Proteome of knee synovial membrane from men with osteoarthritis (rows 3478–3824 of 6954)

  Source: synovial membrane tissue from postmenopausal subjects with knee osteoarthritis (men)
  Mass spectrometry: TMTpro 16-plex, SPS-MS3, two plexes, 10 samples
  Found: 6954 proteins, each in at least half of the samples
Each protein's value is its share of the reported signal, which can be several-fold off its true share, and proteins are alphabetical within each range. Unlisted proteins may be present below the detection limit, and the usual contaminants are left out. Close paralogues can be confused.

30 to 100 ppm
AAMP (Angio-associated migratory cell protein); ABCD3 (ATP-binding cassette sub-family D member 3); ABI1 (Abl interactor 1); ACOX1 (Peroxisomal acyl-coenzyme A oxidase 1); ACYP2 (Acylphosphatase-2); ADAM17 (Disintegrin and metalloproteinase domain-containing protein 17); ADAP2 (Arf-GAP with dual PH domain-containing protein 2); ADD2 (Beta-adducin); ADGRG2 (Adhesion G-protein coupled receptor G2); ADI1 (Acireductone dioxygenase); ADO (2-aminoethanethiol dioxygenase); ADPGK (ADP-dependent glucokinase); AFG2B (ATPase family gene 2 protein homolog B); AGPAT4 (1-acyl-sn-glycerol-3-phosphate acyltransferase delta); AIDA (Axin interactor, dorsalization-associated protein); ALDH3B1 (Aldehyde dehydrogenase family 3 member B1); AMPD3 (AMP deaminase 3); ANAPC2 (Anaphase-promoting complex subunit 2); APOBEC3G (DNA dC->dU-editing enzyme APOBEC-3G); APOBR (Apolipoprotein B receptor); APOC3 (Apolipoprotein C-III); ARL1 (ADP-ribosylation factor-like protein 1).
ARSA (Arylsulfatase A); ASH2L (Set1/Ash2 histone methyltransferase complex subunit ASH2); ATG16L1 (Autophagy-related protein 16-1); ATG5 (Autophagy protein 5); ATP11B (Phospholipid-transporting ATPase IF); ATP2A3 (Sarcoplasmic/endoplasmic reticulum calcium ATPase 3); ATP5IF1 (ATPase inhibitor, mitochondrial); ATP6V1G1 (V-type proton ATPase subunit G 1); ATP8A2 (Phospholipid-transporting ATPase IB); BBS9 (Protein PTHB1); BRD4 (Bromodomain-containing protein 4); BTAF1 (TATA-binding protein-associated factor 172); BUD31 (Protein BUD31 homolog); C10orf105 (Uncharacterized protein C10orf105); C18orf32 (UPF0729 protein C18orf32); C1GALT1 (Glycoprotein-N-acetylgalactosamine 3-beta-galactosyltransferase 1); C4B (Complement C4-B); CALCOCO1 (Calcium-binding and coiled-coil domain-containing protein 1); CALCOCO2 (Calcium-binding and coiled-coil domain-containing protein 2); CAMK2G (Calcium/calmodulin-dependent protein kinase type II subunit gamma); CAMLG (Guided entry of tail-anchored proteins factor CAMLG); CAPN5 (Calpain-5).
CARS2 (Probable cysteine--tRNA ligase, mitochondrial); CASP6 (Caspase-6); CAV2 (Caveolin-2); CBR4 (3-oxoacyl-[acyl-carrier-protein] reductase); CCDC124 (Coiled-coil domain-containing protein 124); CCDC186 (Coiled-coil domain-containing protein 186); CCM2 (Cerebral cavernous malformations 2 protein); CD4 (T-cell surface glycoprotein CD4); CD99L2 (CD99 antigen-like protein 2); CDC16 (Cell division cycle protein 16 homolog); CDC23 (Cell division cycle protein 23 homolog); CDK6 (Cyclin-dependent kinase 6); CDK7 (Cyclin-dependent kinase 7); CDK9 (Cyclin-dependent kinase 9); CDS2 (Phosphatidate cytidylyltransferase 2); CGGBP1 (CGG triplet repeat-binding protein 1); CHKB (Choline/ethanolamine kinase); CHMP2B (Charged multivesicular body protein 2b); CIAO1 (Probable cytosolic iron-sulfur protein assembly protein CIAO1); CLPP (ATP-dependent Clp protease proteolytic subunit, mitochondrial); CNOT2 (CCR4-NOT transcription complex subunit 2); COMMD2 (COMM domain-containing protein 2).
COQ6 (Ubiquinone biosynthesis monooxygenase COQ6, mitochondrial); CREB5 (Cyclic AMP-responsive element-binding protein 5); CRK (Adapter molecule crk); CRLF1 (Cytokine receptor-like factor 1); CRYBG3 (Very large A-kinase anchor protein); CTH (Cystathionine gamma-lyase); CUL7 (Cullin-7); CXXC5 (CXXC-type zinc finger protein 5); CYLD (Ubiquitin carboxyl-terminal hydrolase CYLD); DAAM2 (Disheveled-associated activator of morphogenesis 2); DBR1 (Lariat debranching enzyme); DCAF8 (DDB1- and CUL4-associated factor 8); DDX50 (ATP-dependent RNA helicase DDX50); DDX54 (ATP-dependent RNA helicase DDX54); DECR2 (Peroxisomal 2,4-dienoyl-CoA reductase [(3E)-enoyl-CoA-producing]); DENR (Density-regulated protein); DMXL2 (DmX-like protein 2); DNAJC1 (DnaJ homolog subfamily C member 1); DNPH1 (5-hydroxymethyl-dUMP N-hydrolase); DOCK10 (Dedicator of cytokinesis protein 10); DPF2 (Zinc finger protein ubi-d4); DPP8 (Dipeptidyl peptidase 8).
DPY19L1 (Protein C-mannosyl-transferase DPY19L1); ECM2 (Extracellular matrix protein 2); EHBP1 (EH domain-binding protein 1); EIF4H (Eukaryotic translation initiation factor 4H); EIF6 (Eukaryotic translation initiation factor 6); ELAPOR2 (Endosome/lysosome-associated apoptosis and autophagy regulator family member 2); ENO2 (Gamma-enolase); EPDR1 (Mammalian ependymin-related protein 1); ERC2 (ERC protein 2); EVI5 (Ecotropic viral integration site 5 protein homolog); EVI5L (EVI5-like protein); EXOSC6 (Exosome complex component MTR3); F13B (Coagulation factor XIII B chain); F9 (Coagulation factor IX); FAM162A (Protein FAM162A); FAM177A1 (Protein FAM177A1); FAM98B (Protein FAM98B); FARSA (Phenylalanine--tRNA ligase alpha subunit); FAS (Tumor necrosis factor receptor superfamily member 6); FCGR1A (High affinity immunoglobulin gamma Fc receptor I); FEN1 (Flap endonuclease 1); FGF2 (Fibroblast growth factor 2).
FIS1 (Mitochondrial fission 1 protein); FMNL3 (Formin-like protein 3); FPGT (Fucose-1-phosphate guanylyltransferase); FRMD8 (FERM domain-containing protein 8); FUT8 (Alpha-(1,6)-fucosyltransferase); FXN (Frataxin, mitochondrial); GALT (Galactose-1-phosphate uridylyltransferase); GCHFR (GTP cyclohydrolase 1 feedback regulatory protein); GCLM (Glutamate--cysteine ligase regulatory subunit); GCSH (Glycine cleavage system H protein, mitochondrial); GDAP1 (Ganglioside-induced differentiation-associated protein 1); GDAP2 (Ganglioside-induced differentiation-associated protein 2); GFM2 (Ribosome-releasing factor 2, mitochondrial); GGA2 (ADP-ribosylation factor-binding protein GGA2); GK (Glycerol kinase); GLT8D2 (Glycosyltransferase 8 domain-containing protein 2); GNAQ (Guanine nucleotide-binding protein G(q) subunit alpha); GNG12 (Guanine nucleotide-binding protein G(I)/G(S)/G(O) subunit gamma-12); GOSR2 (Golgi SNAP receptor complex member 2); GPLD1 (Phosphatidylinositol-glycan-specific phospholipase D); GRSF1 (G-rich sequence factor 1); GSK3A (Glycogen synthase kinase-3 alpha).
GTF3C4 (General transcription factor 3C polypeptide 4); HBE1 (Hemoglobin subunit epsilon); HLA-DQB1 (HLA class II histocompatibility antigen, DQ beta 1 chain); HS1BP3 (HCLS1-binding protein 3); HSD17B8 ((3R)-3-hydroxyacyl-CoA dehydrogenase); HSPA14 (Heat shock 70 kDa protein 14); HSPA4L (Heat shock 70 kDa protein 4L); IAH1 (Isoamyl acetate-hydrolyzing esterase 1 homolog); IBA57 (Iron-sulfur cluster assembly factor IBA57, mitochondrial); ICAM1 (Intercellular adhesion molecule 1); IDH3G (Isocitrate dehydrogenase [NAD] subunit gamma, mitochondrial); IFIT2 (Interferon-induced protein with tetratricopeptide repeats 2); IFT140 (Intraflagellar transport protein 140 homolog); IGKV3D-20 (Immunoglobulin kappa variable 3D-20); IL6ST (Interleukin-6 receptor subunit beta); INTS1 (Integrator complex subunit 1); INTS3 (Integrator complex subunit 3); IPO4 (Importin-4); ISCA1 (Iron-sulfur cluster assembly 1 homolog, mitochondrial); ISY1 (Pre-mRNA-splicing factor ISY1 homolog); ITGA2B (Integrin alpha-IIb); JAM3 (Junctional adhesion molecule C).
KIAA1671 (Uncharacterized protein KIAA1671); LAS1L (Ribosomal biogenesis protein LAS1L); LILRB2 (Leukocyte immunoglobulin-like receptor subfamily B member 2); LOXL3 (Lysyl oxidase homolog 3); LPL (Lipoprotein lipase); LRRC57 (Leucine-rich repeat-containing protein 57); LSM8 (U6 snRNA-associated Sm-like protein LSm8); MACROD1 (ADP-ribose glycohydrolase MACROD1); MALT1 (Mucosa-associated lymphoid tissue lymphoma translocation protein 1); MAN1A2 (Mannosyl-oligosaccharide 1,2-alpha-mannosidase IB); MAN2B2 (Epididymis-specific alpha-mannosidase); MAPRE3 (Microtubule-associated protein RP/EB family member 3); MARCKSL1 (MARCKS-related protein); MARK2 (Serine/threonine-protein kinase MARK2); MCC (Colorectal mutant cancer protein); MCM2 (DNA replication licensing factor MCM2); MFSD10 (Major facilitator superfamily domain-containing protein 10); MINPP1 (Multiple inositol polyphosphate phosphatase 1); MORC3 (MORC family CW-type zinc finger protein 3); MOSPD2 (Motile sperm domain-containing protein 2); MPDZ (Multiple PDZ domain protein); MPZL1 (Myelin protein zero-like protein 1).
MRPL28 (Large ribosomal subunit protein bL28m); MRPL37 (Large ribosomal subunit protein mL37); MRPL40 (Large ribosomal subunit protein mL40); MRPL9 (Large ribosomal subunit protein bL9m); MRPS31 (Small ribosomal subunit protein mS31); MSRB2 (Methionine-R-sulfoxide reductase B2, mitochondrial); MTMR6 (Phosphatidylinositol-3,5-bisphosphate 3-phosphatase MTMR6); MXRA7 (Matrix-remodeling-associated protein 7); MYCBP (c-Myc-binding protein); N4BP1 (NEDD4-binding protein 1); NCDN (Neurochondrin); NCOR2 (Nuclear receptor corepressor 2); NDUFC2 (NADH dehydrogenase [ubiquinone] 1 subunit C2); NDUFS7 (NADH dehydrogenase [ubiquinone] iron-sulfur protein 7, mitochondrial); NECAP1 (Adaptin ear-binding coat-associated protein 1); NECTIN2 (Nectin-2); NEK1 (Serine/threonine-protein kinase Nek1); NFATC1 (Nuclear factor of activated T-cells, cytoplasmic 1); NIPBL (Nipped-B-like protein); NMNAT1 (Nicotinamide/nicotinic acid mononucleotide adenylyltransferase 1); NMT2 (Glycylpeptide N-tetradecanoyltransferase 2); NOL11 (Nucleolar protein 11).
NUDCD2 (NudC domain-containing protein 2); NUP37 (Nucleoporin Nup37); NUP43 (Nucleoporin Nup43); NUP50 (Nuclear pore complex protein Nup50); OSBPL10 (Oxysterol-binding protein-related protein 10); OSBPL2 (Oxysterol-binding protein-related protein 2); OTUD7B (OTU domain-containing protein 7B); PACSIN3 (Protein kinase C and casein kinase substrate in neurons protein 3); PARN (Poly(A)-specific ribonuclease PARN); PCF11 (Pre-mRNA cleavage complex 2 protein Pcf11); PCK1 (Phosphoenolpyruvate carboxykinase, cytosolic [GTP]); PCOLCE2 (Procollagen C-endopeptidase enhancer 2); PDE1C (Dual specificity calcium/calmodulin-dependent 3',5'-cyclic nucleotide phosphodiesterase 1C); PDRG1 (p53 and DNA damage-regulated protein 1); PDZD8 (PDZ domain-containing protein 8); PELP1 (Proline-, glutamic acid- and leucine-rich protein 1); PFN2 (Profilin-2); PHF2 (Lysine-specific demethylase PHF2); PIN4 (Peptidyl-prolyl cis-trans isomerase NIMA-interacting 4); PIP4K2B (Phosphatidylinositol 5-phosphate 4-kinase type-2 beta); PLRG1 (Pleiotropic regulator 1); PMVK (Phosphomevalonate kinase).
PNPO (Pyridoxine-5'-phosphate oxidase); POLB (DNA polymerase beta); POLR2H (DNA-directed RNA polymerases I, II, and III subunit RPABC3); POLR2L (DNA-directed RNA polymerases I, II, and III subunit RPABC5); PPFIBP2 (Liprin-beta-2); PPIL3 (Peptidyl-prolyl cis-trans isomerase-like 3); PPP4R1 (Serine/threonine-protein phosphatase 4 regulatory subunit 1); PPWD1 (Peptidylprolyl isomerase domain and WD repeat-containing protein 1); PRAF2 (PRA1 family protein 2); PRNP (Major prion protein); PROC (Vitamin K-dependent protein C); PRPF31 (U4/U6 small nuclear ribonucleoprotein Prp31); PRPF38B (Pre-mRNA-splicing factor 38B); PRPSAP2 (Phosphoribosyl pyrophosphate synthase-associated protein 2); PRUNE1 (Exopolyphosphatase PRUNE1); PSMD7 (26S proteasome non-ATPase regulatory subunit 7); PTK2B (Protein-tyrosine kinase 2-beta); PTP4A2 (Protein tyrosine phosphatase type IVA 2); PTTG1IP (Pituitary tumor-transforming gene 1 protein-interacting protein); PWP1 (Periodic tryptophan protein 1 homolog); QRICH1 (Transcriptional regulator QRICH1); RAB20 (Ras-related protein Rab-20).
RAB8A (Ras-related protein Rab-8A); RALGAPB (Ral GTPase-activating protein subunit beta); RANBP6 (Ran-binding protein 6); RBM10 (RNA-binding protein 10); RBM15 (RNA-binding protein 15); RBM27 (RNA-binding protein 27); RBM39 (RNA-binding protein 39); RCSD1 (CapZ-interacting protein); REL (Proto-oncogene c-Rel); REM1 (GTP-binding protein REM 1); RFC2 (Replication factor C subunit 2); RGL2 (Ral guanine nucleotide dissociation stimulator-like 2); RHBDF1 (Inactive rhomboid protein 1); RNF214 (RING finger protein 214); ROBO1 (Roundabout homolog 1); RPS14 (Small ribosomal subunit protein uS11); RPS27L (Ribosomal protein eS27-like); RPS4Y1 (Small ribosomal subunit protein eS4, Y isoform 1); RRP1 (Ribosomal RNA processing protein 1 homolog A); RRP1B (Ribosomal RNA processing protein 1 homolog B); RTF1 (RNA polymerase-associated protein RTF1 homolog); RTN1 (Reticulon-1).
RXRB (Retinoic acid receptor RXR-beta); SACS (Sacsin); SARDH (Sarcosine dehydrogenase, mitochondrial); SBNO1 (Protein strawberry notch homolog 1); SCAF4 (SR-related and CTD-associated factor 4); SCLY (Selenocysteine lyase); SCO2 (Protein SCO2 homolog, mitochondrial); SCRN3 (Secernin-3); SCYL2 (SCY1-like protein 2); SDC4 (Syndecan-4); SDSL (Serine dehydratase-like); SEC24B (Protein transport protein Sec24B); SEPSECS (O-phosphoseryl-tRNA(Sec) selenium transferase); SERPINA5 (Plasma serine protease inhibitor); SERPINE2 (Glia-derived nexin); SF3B6 (Splicing factor 3B subunit 6); SLAIN2 (SLAIN motif-containing protein 2); SLC25A10 (Mitochondrial dicarboxylate carrier); SLC25A19 (Mitochondrial thiamine pyrophosphate carrier); SLC25A4 (ADP/ATP translocase 1); SLC30A1 (Proton-coupled zinc antiporter SLC30A1); SLC43A2 (Large neutral amino acids transporter small subunit 4).
SLC9A9 (Sodium/hydrogen exchanger 9); SLIRP (SRA stem-loop-interacting RNA-binding protein, mitochondrial); SMARCA1 (SWI/SNF-related matrix-associated actin-dependent regulator of chromatin subfamily A member 1); SMC5 (Structural maintenance of chromosomes protein 5); SNRPD1 (Small nuclear ribonucleoprotein Sm D1); SNU13 (NHP2-like protein 1); SNX18 (Sorting nexin-18); SORT1 (Sortilin); SPCS3 (Signal peptidase complex subunit 3); SPG21 (Maspardin); SRSF9 (Serine/arginine-rich splicing factor 9); STAU2 (Double-stranded RNA-binding protein Staufen homolog 2); STK24 (Serine/threonine-protein kinase 24); STRN3 (Striatin-3); STRN4 (Striatin-4); STX16 (Syntaxin-16); SYNC (Syncoilin); TACO1 (Translational activator of cytochrome c oxidase 1); TAF4 (Transcription initiation factor TFIID subunit 4); TARS2 (Threonine--tRNA ligase, mitochondrial); TBRG4 (FAST kinase domain-containing protein 4); TERF2 (Telomeric repeat-binding factor 2).
TFIP11 (Tuftelin-interacting protein 11); THADA (tRNA (32-2'-O)-methyltransferase regulator THADA); TIMM13 (Mitochondrial import inner membrane translocase subunit Tim13); TM9SF1 (Transmembrane 9 superfamily member 1); TMPO (Lamina-associated polypeptide 2, isoform alpha); TNFAIP8L3 (Tumor necrosis factor alpha-induced protein 8-like protein 3); TRADD (Tumor necrosis factor receptor type 1-associated DEATH domain protein); TRAM1 (Translocating chain-associated membrane protein 1); TRARG1 (Trafficking regulator of GLUT4 1); TRIP12 (E3 ubiquitin-protein ligase TRIP12); TRMT5 (tRNA (guanine(37)-N(1))-methyltransferase); TSR2 (Pre-rRNA-processing protein TSR2 homolog); TTC21B (Tetratricopeptide repeat protein 21B); TTC28 (Tetratricopeptide repeat protein 28); TUBGCP3 (Gamma-tubulin complex component 3); TXLNG (Gamma-taxilin); UBR3 (E3 ubiquitin-protein ligase UBR3); UBR7 (Putative E3 ubiquitin-protein ligase UBR7); UBTD2 (Ubiquitin domain-containing protein 2); UQCC1 (Ubiquinol-cytochrome c reductase complex assembly factor 1); USP25 (Ubiquitin carboxyl-terminal hydrolase 25); UTP11 (Probable U3 small nucleolar RNA-associated protein 11).
UTP6 (U3 small nucleolar RNA-associated protein 6 homolog); VPS13A (Intermembrane lipid transfer protein VPS13A); VTI1A (Vesicle transport through interaction with t-SNAREs homolog 1A); WBP2 (WW domain-binding protein 2); WDR18 (WD repeat-containing protein 18); WDR37 (WD repeat-containing protein 37); WDR43 (WD repeat-containing protein 43); WDR48 (WD repeat-containing protein 48); WDR75 (WD repeat-containing protein 75); XRCC1 (DNA repair protein XRCC1); XXYLT1 (Xyloside xylosyltransferase 1); YBX1 (Y-box-binding protein 1); ZC3H11A (Zinc finger CCCH domain-containing protein 11A); ZC3H4 (Zinc finger CCCH domain-containing protein 4); ZC3H7A (Zinc finger CCCH domain-containing protein 7A); ZMIZ1 (Zinc finger MIZ domain-containing protein 1); ZNF521 (Zinc finger protein 521).